# LPE 24:0

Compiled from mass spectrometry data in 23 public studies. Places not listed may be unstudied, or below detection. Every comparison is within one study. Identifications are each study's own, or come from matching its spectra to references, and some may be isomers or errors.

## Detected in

feces (Mus musculus) — 3 studies
sciatic nerve (Mus musculus) — 3 studies
blood plasma (Mus musculus) — 2 studies
kidney (Mus musculus) — 2 studies
fruit (Fragaria x ananassa) — 1 study
whole body (Haemonchus contortus) — 1 study
HEK293 cells (Homo sapiens) — 1 study
pancreatic cyst fluid (Homo sapiens) — 1 study
esophagus (Homo sapiens) — 1 study
22Rv1 cells (Homo sapiens) — 1 study
blood plasma (Homo sapiens) — 1 study
umbilical cord blood plasma (Homo sapiens) — 1 study
cord blood plasma (Homo sapiens) — 1 study
HEK293T cells (Homo sapiens) — 1 study
A549 cells (Homo sapiens) — 1 study
A549 cells (Homo sapiens with Rickettsia parkeri) — 1 study
MCF-7 cells (Homo sapiens) — 1 study
MIA PaCa-2 cells (Homo sapiens) — 1 study
RCC4 cells (Homo sapiens) — 1 study
leaf (Lactuca sativa) — 1 study
retina (Mus musculus) — 1 study
dorsal root ganglion (Mus musculus) — 1 study
ear skin (Mus musculus) — 1 study
lung (Mus musculus) — 1 study
blood serum (Mus musculus) — 1 study
spleen (Myotis lucifugus) — 1 study
spleen (Myotis lucifugus with Pseudogymnoascus destructans) — 1 study
white adipose tissue (Myotis lucifugus) — 1 study
distal colon (Rattus norvegicus) — 1 study
intestinal neoplasm (Rattus norvegicus) — 1 study

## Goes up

tumor vs no tumor, without fish oil [distal colon of rats]: 9× (n=3)
Spade vs wild type at 8 weeks [ear skin of mice at 8 weeks of age]: 1.9× (n=4)
high-cellulose purified diet vs low-fiber purified diet, both with anti-PD-1 [feces of female C57BL/6J mice bearing subcutaneous tumors]: 2.7× (n=6)

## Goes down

esophageal adenocarcinoma vs healthy normal esophagus [esophageal biopsy tissue from patients]: 2.3× (n=10)